Protein composition of rat whole-brain synaptosomes (P2' fraction) (rows 1–262 of 4193)

Synaptosomes are pinched-off nerve terminals obtained by homogenizing brain tissue and separating membranes by differential centrifugation. This P2' fraction from rat whole brain keeps the presynaptic terminal with its vesicles and mitochondria, often with attached postsynaptic density. It served as the starting material from which synaptic vesicles were further purified.

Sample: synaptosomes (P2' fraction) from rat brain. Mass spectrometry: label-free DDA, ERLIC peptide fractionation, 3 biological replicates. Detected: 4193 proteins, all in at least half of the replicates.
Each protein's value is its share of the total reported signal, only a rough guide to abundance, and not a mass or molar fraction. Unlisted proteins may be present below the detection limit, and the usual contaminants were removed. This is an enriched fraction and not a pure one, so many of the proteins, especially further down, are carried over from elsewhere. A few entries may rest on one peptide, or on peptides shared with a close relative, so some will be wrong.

• Actg1, Actin, cytoplasmic 2 — 2.2%, usual location: cytoplasm and cytoskeleton
• Atp5b, ATP synthase subunit beta — 1.6%
• Atp5f1a, ATP synthase F(1) complex subunit alpha, mitochondrial — 1.3%, usual location: mitochondrion and cell membrane
• Slc25a4, ADP/ATP translocase 1 — 1.3%
• Atp1a2, Sodium/potassium-transporting ATPase subunit alpha-2 — 1.3%, usual location: membrane and cell membrane
• Atp1a3, Sodium/potassium-transporting ATPase subunit alpha-3 — 1.3%, usual location: cell membrane
• Tuba1a, Tubulin alpha-1A chain — 1.2%, usual location: cytoplasm and cytoskeleton
• Atp1a1, Sodium/potassium-transporting ATPase subunit alpha-1 — 1.2%, usual location: cell membrane and basolateral cell membrane
• Slc25a5, ADP/ATP translocase 2 — 1.1%, usual location: mitochondrion and membrane
• Tuba4a, Tubulin alpha-4A chain — 0.96%, usual location: cytoplasm and cytoskeleton
• Gapdh, Glyceraldehyde-3-phosphate dehydrogenase — 0.9%, usual location: cytoplasm and cytosol
• Calm1, Calmodulin — 0.82%
• Mdh2, Malate dehydrogenase, mitochondrial — 0.81%, usual location: mitochondrion
• Tubb5, Tubulin beta-5 chain — 0.7%, usual location: cytoplasm and cytoskeleton
• Camk2a, Calcium/calmodulin-dependent protein kinase type II subunit alpha — 0.68%, usual location: synapse and postsynaptic density
• Tubb4b, Tubulin beta-4B chain — 0.67%, usual location: cytoplasm and cytoskeleton
• Tubb2a, Tubulin beta-2A chain — 0.66%, usual location: cytoplasm and cytoskeleton
• Tubb2b, Tubulin beta-2B chain — 0.66%, usual location: cytoplasm and cytoskeleton
• Tubb3, Tubulin beta-3 chain — 0.66%, usual location: cytoplasm and cytoskeleton
• Aldoa, Fructose-bisphosphate aldolase A — 0.64%, usual location: cytoplasm and myofibril
• Mbp, Myelin basic protein — 0.63%, usual location: myelin membrane
• Tuba8, Tubulin alpha-8 chain — 0.63%, usual location: cytoplasm and cytoskeleton
• Aco2, Aconitate hydratase, mitochondrial — 0.56%, usual location: mitochondrion
• Atp1b1, Sodium/potassium-transporting ATPase subunit beta-1 — 0.55%, usual location: cell membrane and apical cell membrane
• Camk2b, Calcium/calmodulin-dependent protein kinase II, beta, isoform CRA_a — 0.54%
• Ywhaz, 14-3-3 protein zeta/delta — 0.54%, usual location: cytoplasm and melanosome
• Vdac1, Non-selective voltage-gated ion channel VDAC1 — 0.52%, usual location: mitochondrion and cell membrane
• Dpysl2, Dihydropyrimidinase-related protein 2 — 0.52%, usual location: cytoplasm and cytosol
• Camk2d, Calcium/calmodulin-dependent protein kinase type II subunit delta — 0.5%, usual location: cell membrane and sarcolemma
• Cox4i1, Cytochrome c oxidase subunit 4 isoform 1, mitochondrial — 0.5%, usual location: mitochondrion
• Camk2g, Calcium/calmodulin-dependent protein kinase type II subunit gamma — 0.49%, usual location: sarcoplasmic reticulum membrane
• Plp1, Myelin proteolipid protein — 0.48%, usual location: cell membrane and myelin membrane
• Ckb, Creatine kinase B-type — 0.48%, usual location: cytoplasm and cytosol
• Gnao1, Guanine nucleotide-binding protein G(o) subunit alpha — 0.46%, usual location: cell membrane and membrane
• Got2, Aspartate aminotransferase, mitochondrial — 0.45%, usual location: mitochondrion and cell membrane
• Ywhab, 14-3-3 protein beta/alpha — 0.44%, usual location: cytoplasm and melanosome
• Ywhaq, 14-3-3 protein theta — 0.44%, usual location: cytoplasm
• Hspa8, Heat shock cognate 71 kDa protein — 0.44%, usual location: cytoplasm and melanosome
• Ywhag, 14-3-3 protein gamma — 0.44%, usual location: cytoplasm and cytosol
• Atp5mc1, ATP synthase F(0) complex subunit C1, mitochondrial — 0.44%, usual location: mitochondrion
• Slc25a3, Phosphate carrier protein, mitochondrial — 0.44%
• Cs, Citrate synthase — 0.44%
• Syn1, Synapsin-1 — 0.43%, usual location: synapse and Golgi
• Ywhah, 14-3-3 protein eta — 0.42%, usual location: cytoplasm
• Ywhae, 14-3-3 protein epsilon — 0.41%, usual location: nucleus and cytoplasm
• Pkm, Pyruvate kinase PKM — 0.4%, usual location: cytoplasm and nucleus
• Glud1, Glutamate dehydrogenase 1, mitochondrial — 0.38%, usual location: mitochondrion and endoplasmic reticulum
• Aldoc, Fructose-bisphosphate aldolase C — 0.37%
• Ppia, Peptidyl-prolyl cis-trans isomerase A — 0.35%, usual location: cytoplasm and secreted
• Hspa2, Heat shock-related 70 kDa protein 2 — 0.35%, usual location: cytoplasm and cytoskeleton
• Slc1a2, Excitatory amino acid transporter 2 — 0.35%, usual location: cell membrane
• Vdac2, Non-selective voltage-gated ion channel VDAC2 — 0.34%, usual location: mitochondrion and membrane
• Tubb4a, Protein Tubb4a — 0.34%
• Uqcrc1, Cytochrome b-c1 complex subunit 1, mitochondrial — 0.33%, usual location: mitochondrion
• Stxbp1, Syntaxin-binding protein 1 — 0.33%, usual location: cytoplasm and cytosol
• Rab3a, Ras-related protein Rab-3A — 0.33%, usual location: cytoplasm and cytosol
• Syp, Synaptophysin — 0.33%, usual location: cytoplasmic vesicle and secretory vesicle
• Gpm6a, Neuronal membrane glycoprotein M6-a — 0.32%, usual location: cell membrane and cell projection
• Ckmt1b, Creatine kinase, mitochondrial 1, ubiquitous — 0.32%
• Eno2, Gamma-enolase — 0.31%, usual location: cytoplasm and cell membrane
• Cox6c2, Cytochrome c oxidase subunit 6C-2 — 0.31%, usual location: mitochondrion
• Hspd1, 60 kDa heat shock protein, mitochondrial — 0.31%, usual location: mitochondrion
• Pdhb, Pyruvate dehydrogenase E1 component subunit beta, mitochondrial — 0.3%, usual location: mitochondrion
• Gnb1, Guanine nucleotide-binding protein G(I)/G(S)/G(T) subunit beta-1 — 0.3%
• Gap43, Neuromodulin — 0.3%, usual location: cell membrane and cell projection
• Cox5a, Cytochrome c oxidase subunit 5A, mitochondrial — 0.3%, usual location: mitochondrion
• Syn2, Synapsin II, isoform CRA_a — 0.29%
• Basp1, Brain acid soluble protein 1 — 0.29%
• Atp5d, ATP synthase subunit delta, mitochondrial — 0.29%
• Vamp2, Vesicle-associated membrane protein 2 — 0.29%, usual location: cytoplasmic vesicle and secretory vesicle
• Ldhb, L-lactate dehydrogenase B chain — 0.28%, usual location: cytoplasm and mitochondrion
• Hk1, Hexokinase-1 — 0.27%, usual location: mitochondrion and cytoplasm
• Idh3a, Isocitrate dehydrogenase [NAD] subunit alpha, mitochondrial — 0.27%, usual location: mitochondrion
• Eno1, phosphopyruvate hydratase — 0.27%
• LOC679794, Protein LOC679794 — 0.26%
• Atp5pb, ATP synthase peripheral stalk subunit b, mitochondrial — 0.26%, usual location: mitochondrion
• Glul, Glutamine synthetase — 0.26%, usual location: cytoplasm and cytosol
• Mt-co2, Cytochrome c oxidase subunit 2 — 0.26%, usual location: mitochondrion
• Uqcrc2, Cytochrome b-c1 complex subunit 2, mitochondrial — 0.26%, usual location: mitochondrion
• Cox5b, Cytochrome c oxidase subunit 5B, mitochondrial — 0.26%, usual location: mitochondrion
• Rab3c, Ras-related protein Rab-3C — 0.26%, usual location: cell membrane
• Atp5po, ATP synthase peripheral stalk subunit OSCP, mitochondrial — 0.25%, usual location: mitochondrion
• Hspe1, 10 kDa heat shock protein, mitochondrial — 0.25%, usual location: mitochondrion
• Cltc, Clathrin heavy chain — 0.25%
• Atp1a4, Sodium/potassium-transporting ATPase subunit alpha-4 — 0.24%, usual location: cell membrane
• Crmp1, Dihydropyrimidinase-related protein 1 — 0.24%, usual location: cytoplasm and cytoskeleton
• Atp5f1c, ATP synthase F(1) complex subunit gamma, mitochondrial — 0.24%, usual location: mitochondrion
• Ldha, L-lactate dehydrogenase A chain — 0.24%, usual location: cytoplasm
• Stx1b, Syntaxin-1B — 0.23%, usual location: membrane
• Gnb2, Guanine nucleotide-binding protein G(I)/G(S)/G(T) subunit beta-2 — 0.22%, usual location: cytoplasm and perinuclear region
• Cend1, Cell cycle exit and neuronal differentiation protein 1 — 0.21%, usual location: membrane
• Thy1, Thy-1 membrane glycoprotein — 0.21%, usual location: cell membrane
• Dpysl3, Dihydropyrimidinase-related protein 3 — 0.2%, usual location: cytoplasm and cell projection
• Cyc1, Cytochrome c-1 (Predicted), isoform CRA_c — 0.2%
• Vdac3, Voltage-dependent anion-selective channel protein 3 — 0.2%
• Ndufs1, NADH-ubiquinone oxidoreductase 75 kDa subunit, mitochondrial — 0.2%, usual location: mitochondrion
• Gnal, Guanine nucleotide-binding protein G(olf) subunit alpha — 0.2%
• Pgk1, Phosphoglycerate kinase 1 — 0.2%, usual location: cytoplasm and cytosol
• Ndufa4, Ndufa4 protein — 0.2%
• Atp6v1e1, ATPase, H+ transporting, V1 subunit E isoform 1, isoform CRA_a — 0.2%
• Mdh1, Malate dehydrogenase, cytoplasmic — 0.19%, usual location: cytoplasm and cytosol
• Pgam1, Phosphoglycerate mutase 1 — 0.19%
• Gnai1, Guanine nucleotide-binding protein G(i) subunit alpha-1 — 0.19%, usual location: nucleus and cytoplasm
• Dnm1, Dynamin-1 — 0.19%, usual location: cytoplasmic vesicle and clathrin-coated vesicle
• Tpi1, Triosephosphate isomerase — 0.19%, usual location: cytoplasm
• Gnai2, Guanine nucleotide-binding protein G(i) subunit alpha-2 — 0.19%, usual location: cytoplasm and cell membrane
• Atp2b2, Plasma membrane calcium-transporting ATPase 2 — 0.18%, usual location: cell membrane and synapse
• Slc25a22, Mitochondrial glutamate carrier 1 — 0.18%, usual location: mitochondrion
• Sytl4, Synaptotagmin-like 4, isoform CRA_b — 0.18%
• Uchl1, Ubiquitin carboxyl-terminal hydrolase isozyme L1 — 0.18%, usual location: cytoplasm and endoplasmic reticulum
• Nsf, Vesicle-fusing ATPase — 0.18%
• Cfl1, Cofilin-1 — 0.18%, usual location: nucleus and cytoplasm
• Rab8a, Ras-related protein Rab-8A — 0.17%, usual location: cell membrane and Golgi
• Rab8b, Ras-related protein Rab-8B — 0.17%, usual location: cell membrane and cytoplasmic vesicle
• Atp6v0a1, V-type proton ATPase subunit a — 0.17%
• Vamp3, Vesicle-associated membrane protein 3 — 0.17%, detected in 2 of 3, usual location: early endosome membrane and recycling endosome membrane
• Atp6v1b2, V-type proton ATPase subunit B, brain isoform — 0.17%, usual location: apical cell membrane and melanosome
• Dlat, Dihydrolipoyllysine-residue acetyltransferase component of pyruvate dehydrogenase complex, mitochondrial — 0.17%, usual location: mitochondrion
• Atp2b3, Calcium-transporting ATPase — 0.17%
• Pdha1, Pyruvate dehydrogenase E1 component subunit alpha — 0.17%
• Snap25, Synaptosomal-associated protein 25 — 0.17%, usual location: cytoplasm and perinuclear region
• Atp2b1, Plasma membrane calcium-transporting ATPase 1 — 0.17%, usual location: cell membrane and basolateral cell membrane
• Rab1A, Ras-related protein Rab-1A — 0.17%, usual location: Golgi and endoplasmic reticulum
• Hsp90aa1, Heat shock protein HSP 90-alpha — 0.17%, usual location: nucleus and cytoplasm
• Atp5pf, ATP synthase peripheral stalk subunit F6, mitochondrial — 0.16%, usual location: mitochondrion
• Gnb4, Guanine nucleotide-binding protein subunit beta-4 — 0.16%
• Atp6v1a, Protein Atp6v1a — 0.16%
• Rab35, Ras-related protein Rab-35 — 0.16%, usual location: cell membrane and membrane
• LOC100363782, Protein LOC100363782 — 0.16%
• Ncam1, Neural cell adhesion molecule 1 — 0.16%
• Hspa1a, Heat shock 70 kDa protein 1A — 0.16%, usual location: cytoplasm and nucleus
• Hspa1l, Heat shock 70 kDa protein 1-like — 0.16%
• Cox6b1, Cytochrome c oxidase subunit 6B1 — 0.16%
• Rab10, RAB10, member RAS oncogene family — 0.15%
• Syt1, Synaptotagmin-1 — 0.15%, usual location: cytoplasmic vesicle and secretory vesicle membrane
• Slc1a3, Excitatory amino acid transporter 1 — 0.15%
• Hsp90ab1, Heat shock protein HSP 90-beta — 0.15%, usual location: cytoplasm and melanosome
• Snca, Alpha-synuclein — 0.15%, usual location: cytoplasm and membrane
• Sncb, Beta-synuclein — 0.15%
• Cnp, 2',3'-cyclic-nucleotide 3'-phosphodiesterase — 0.15%, usual location: membrane and melanosome
• Sucla2, Succinyl-CoA ligase subunit beta — 0.15%
• Tubb1, Protein Tubb1 — 0.15%, detected in 2 of 3
• Rab3b, Ras-related protein Rab-3B — 0.15%, usual location: cell membrane and Golgi
• Gnas, Guanine nucleotide-binding protein G(s) subunit alpha isoforms short — 0.15%, usual location: cell membrane
• Atp2b4, Calcium-transporting ATPase — 0.15%
• Gna13, Guanine nucleotide-binding protein subunit alpha-13 — 0.14%, usual location: membrane and melanosome
• Slc17a7, Vesicular glutamate transporter 1 — 0.14%, usual location: cytoplasmic vesicle and secretory vesicle
• Sh3gl2, Endophilin-A1 — 0.14%, usual location: cytoplasm and membrane
• Hba-a2, Protein Hba-a2 — 0.14%
• Hba1, Hemoglobin subunit alpha-1/2 — 0.14%
• Dld, Dihydrolipoyl dehydrogenase, mitochondrial — 0.14%, usual location: mitochondrion and nucleus
• Rab14, RAB14, member RAS oncogene family — 0.14%
• Syngap1, Ras/Rap GTPase-activating protein SynGAP — 0.14%, usual location: membrane and synapse
• Atp5pd, ATP synthase peripheral stalk subunit d, mitochondrial — 0.13%, usual location: mitochondrion
• Cox7a2, Cytochrome c oxidase subunit 7A2, mitochondrial — 0.13%, usual location: mitochondrion
• Prdx5, Peroxiredoxin 5, isoform CRA_c — 0.13%
• Pacsin1, Protein kinase C and casein kinase substrate in neurons protein 1 — 0.13%, usual location: cytoplasm and cell projection
• Sdha, Succinate dehydrogenase [ubiquinone] flavoprotein subunit, mitochondrial — 0.13%, usual location: mitochondrion
• Abat, 4-aminobutyrate aminotransferase, mitochondrial — 0.13%, usual location: mitochondrion
• Slc25a12, Electrogenic aspartate/glutamate antiporter SLC25A12, mitochondrial — 0.13%, usual location: mitochondrion
• Gdi1, Rab GDP dissociation inhibitor alpha — 0.13%, usual location: cytoplasm and Golgi
• Stx1a, Syntaxin-1A — 0.13%, usual location: cytoplasmic vesicle and secretory vesicle
• Cfl2, Cofilin 2, muscle (Predicted), isoform CRA_b — 0.13%
• Rps27a, Ubiquitin-ribosomal protein eS31 fusion protein — 0.13%, usual location: cytoplasm and nucleus
• Phb1, Prohibitin 1 — 0.12%, usual location: mitochondrion and nucleus
• Atp6v0d1, ATPase, H+ transporting, lysosomal 38kDa, V0 subunit d1 — 0.12%
• Dnm3, Dynamin-3 — 0.12%, usual location: cytoplasm and cytoskeleton
• Dnm2, Dynamin-2 — 0.12%
• Atp5mk, ATP synthase F(0) complex subunit k, mitochondrial — 0.12%, usual location: mitochondrion
• Suclg1, Succinate--CoA ligase [ADP/GDP-forming] subunit alpha, mitochondrial — 0.12%, usual location: mitochondrion
• Gls, Glutaminase kidney isoform, mitochondrial — 0.12%
• Rab15, Ras-related protein Rab-15 — 0.12%, usual location: cell membrane
• Nudc, Nuclear migration protein nudC — 0.12%, usual location: cytoplasm and cytoskeleton
• Sptbn1, Protein Sptbn1 — 0.12%
• Pebp1, Phosphatidylethanolamine-binding protein 1 — 0.12%, usual location: cytoplasm and membrane
• Hspa9, Stress-70 protein, mitochondrial — 0.12%, usual location: mitochondrion and nucleus
• Rac1, Ras-related C3 botulinum toxin substrate 1 — 0.12%, usual location: cell membrane and melanosome
• Atp5f1e, ATP synthase F(1) complex subunit epsilon, mitochondrial — 0.12%, usual location: mitochondrion
• Septin5, Platelet glycoprotein Ib beta chain — 0.11%
• Atp5mf, ATP synthase F(0) complex subunit f, mitochondrial — 0.11%, usual location: mitochondrion
• Uqcrfs1, Cytochrome b-c1 complex subunit Rieske, mitochondrial — 0.11%, usual location: mitochondrion
• Mtch2, Protein Mtch2 — 0.11%
• LOC100360413, Elongation factor 1-alpha — 0.11%
• Rab6b, Protein Rab6b — 0.11%
• Mapt, Microtubule-associated protein — 0.11%
• Idh3g, Isocitrate dehydrogenase — 0.11%
• Atp1b2, Sodium/potassium-transporting ATPase subunit beta — 0.11%
• Arf3, ADP-ribosylation factor 3 — 0.11%
• Rab6a, RCG39700, isoform CRA_d — 0.11%
• Rab33b, Protein Rab33b — 0.11%
• Rab39a, Protein Rab39a — 0.11%
• Ndufb8, NADH dehydrogenase [ubiquinone] 1 beta subcomplex subunit 8, mitochondrial — 0.11%
• Phb2, Prohibitin-2 — 0.11%, usual location: mitochondrion and cytoplasm
• Nrgn, Neurogranin — 0.11%, usual location: cytoplasm and synapse
• Cox7c, Cytochrome c oxidase subunit 7C, mitochondrial — 0.1%, usual location: mitochondrion
• Ppp3ca, Protein phosphatase 3 catalytic subunit alpha — 0.1%, usual location: cytoplasm and cell membrane
• Tufm, Elongation factor Tu, mitochondrial — 0.1%, usual location: mitochondrion
• Sv2a, Synaptic vesicle glycoprotein 2A — 0.1%, usual location: presynapse and cytoplasmic vesicle
• Ahcyl1, S-adenosylhomocysteine hydrolase-like protein 1 — 0.1%, usual location: endoplasmic reticulum and cytoplasm
• Hspa5, Endoplasmic reticulum chaperone BiP — 0.1%, usual location: endoplasmic reticulum and melanosome
• Ndufb4, Protein Ndufb4 — 0.1%
• Cox6a1, Cytochrome c oxidase subunit 6A1, mitochondrial — 0.1%, usual location: mitochondrion
• Septin7, Septin-7 — 0.1%
• Ahcyl2, Adenosylhomocysteinase — 0.1%
• Syngr1, Synaptogyrin-1 — 0.1%, usual location: cytoplasmic vesicle and secretory vesicle
• Atp5me, ATP synthase F(0) complex subunit e, mitochondrial — 0.1%, usual location: mitochondrion
• Slc25a18, Mitochondrial glutamate carrier 2 — 0.099%, usual location: mitochondrion
• Idh3B, Isocitrate dehydrogenase [NAD] subunit beta, mitochondrial — 0.099%, usual location: mitochondrion
• Oxct1, Succinyl-CoA:3-ketoacid coenzyme A transferase 1, mitochondrial — 0.098%, usual location: mitochondrion
• Cisd1, CDGSH iron-sulfur domain-containing protein 1 — 0.098%, usual location: mitochondrion
• Fh, Fumarate hydratase, mitochondrial — 0.097%, usual location: mitochondrion and cytoplasm
• LOC134480898, Glyceraldehyde-3-phosphate dehydrogenase — 0.097%
• Uqcrb, Cytochrome b-c1 complex subunit 7 — 0.096%
• Eef1a2, Elongation factor 1-alpha 2 — 0.095%, usual location: endoplasmic reticulum
• Dbi, Acyl-CoA-binding protein — 0.095%, usual location: endoplasmic reticulum and Golgi
• Sptan1, Spectrin alpha chain, non-erythrocytic 1 — 0.095%
• Emilin3, Elastin microfibril interfacer 3 (Predicted) — 0.095%
• Nme2, Nucleoside diphosphate kinase B — 0.095%, usual location: cytoplasm and cell projection
• Rab4b, Ras-related protein Rab-4B — 0.094%, usual location: cell membrane and early endosome membrane
• Rab12, Ras-related protein Rab-12 — 0.094%, usual location: recycling endosome membrane and lysosome
• Rab30, Protein Rab30 — 0.094%
• LOC100911483, Protein LOC100911483 — 0.094%
• Ap2b1, AP-2 complex subunit beta — 0.093%, usual location: cell membrane and membrane
• Rab4a, Ras-related protein Rab-4A — 0.093%, usual location: membrane and cytoplasm
• Ap2m1, AP-2 complex subunit mu — 0.093%, usual location: cell membrane and membrane
• Tomm70, Mitochondrial import receptor subunit TOM70 — 0.093%, usual location: mitochondrion
• Slc25a11, Mitochondrial 2-oxoglutarate/malate carrier protein — 0.093%
• Rab37, Protein Rab37 — 0.093%
• Syt2, Synaptotagmin II — 0.092%
• Ndufv1, NADH dehydrogenase (Ubiquinone) flavoprotein 1 — 0.091%
• Immt, MICOS complex subunit MIC60 — 0.091%
• Septin11, Septin-11 — 0.091%, usual location: cytoplasm and cytoskeleton
• Gpi, Glucose-6-phosphate isomerase — 0.089%, usual location: cytoplasm and secreted
• Csnk2a2, Casein kinase 2, alpha prime polypeptide — 0.089%
• Got1, Aspartate aminotransferase, cytoplasmic — 0.088%, usual location: cytoplasm
• Nme1, Nucleoside diphosphate kinase A — 0.088%, usual location: cytoplasm and nucleus
• Nptn, Neuroplastin — 0.087%, usual location: cell membrane and postsynaptic density
• Slc12a5, Solute carrier family 12 member 5 — 0.087%, usual location: cell membrane and cell projection
• Sfxn3, Sideroflexin-3 — 0.086%, usual location: mitochondrion
• Ndrg2, N-myc downstream regulated gene 2, isoform CRA_a — 0.085%
• Acat1, Acetyl-CoA acetyltransferase, mitochondrial — 0.085%, usual location: mitochondrion
• Ap2a2, AP-2 complex subunit alpha-2 — 0.084%, usual location: cell membrane and membrane
• Hbb, Hemoglobin subunit beta-1 — 0.084%
• Septin6, Protein Sept6 — 0.083%
• Gdi2, Rab GDP dissociation inhibitor beta — 0.082%, usual location: cytoplasm and membrane
• Tppp, Tubulin polymerization-promoting protein — 0.082%, usual location: Golgi and cytoplasm
• Csnk2a1, Casein kinase II subunit alpha — 0.081%, usual location: nucleus
• Aldh5a1, Aldehyde dehydrogenase family 5, subfamily A1 — 0.081%
• Ndufa10, NADH dehydrogenase [ubiquinone] 1 alpha subcomplex subunit 10, mitochondrial — 0.081%, usual location: mitochondrion
• Sh3gl1, Endophilin-A2 — 0.081%, usual location: cytoplasm and early endosome membrane
• Ndufa2, NADH dehydrogenase [ubiquinone] 1 alpha subcomplex subunit 2 — 0.08%
• Park7, Parkinson disease protein 7 homolog — 0.08%, usual location: cell membrane and cytoplasm
• Mt-nd5, NADH-ubiquinone oxidoreductase chain 5 — 0.08%, usual location: mitochondrion
• Prdx2, Peroxiredoxin-2 — 0.079%
• Septin8, Septin-8 — 0.079%
• Sdhb, Succinate dehydrogenase [ubiquinone] iron-sulfur subunit, mitochondrial — 0.078%, usual location: mitochondrion
• Lsamp, Limbic system-associated membrane protein — 0.077%, usual location: cell membrane
• Ndufb9, NADH dehydrogenase (Ubiquinone) 1 beta subcomplex, 9 — 0.077%
• Vamp1, Vesicle-associated membrane protein 1 — 0.076%, usual location: cytoplasmic vesicle and secretory vesicle
• Ap2a1, Adaptor protein complex AP-2, alpha 1 subunit (Predicted) — 0.076%
• Ndufb11, NADH dehydrogenase (Ubiquinone) 1 beta subcomplex, 11 (Predicted) — 0.076%
• Napb, Beta-soluble NSF attachment protein — 0.075%

Mitochondrial energy enzymes (ATP synthase, ADP/ATP translocases, malate dehydrogenase, aconitase), Na+/K+-ATPase alpha subunits and cytoskeletal actin and tubulins dominate the top, as expected for sealed nerve terminals rich in mitochondria. The CaMKII subunits and synapsin-1 mark synaptic material. Myelin basic protein and proteolipid protein show that the fraction carries myelin membranes, a usual co-sediment of crude synaptosomes.